**Chlorocebus sabaeus Tryptophanyl tRNA synthetase 2, mitochondrial (WARS2)**

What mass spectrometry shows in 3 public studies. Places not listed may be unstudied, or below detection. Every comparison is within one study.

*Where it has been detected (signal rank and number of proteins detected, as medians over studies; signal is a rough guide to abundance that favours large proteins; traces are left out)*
Vero E6 cells	no. 1800 of 6100 (1 study)
Vero E6 cells (Chlorocebus sabaeus with Severe acute respiratory syndrome coronavirus 2)	no. 2200 of 5300 (2 studies, 1800 to 2600)
COS-7 cells	no. 4200 of 7900 (1 study)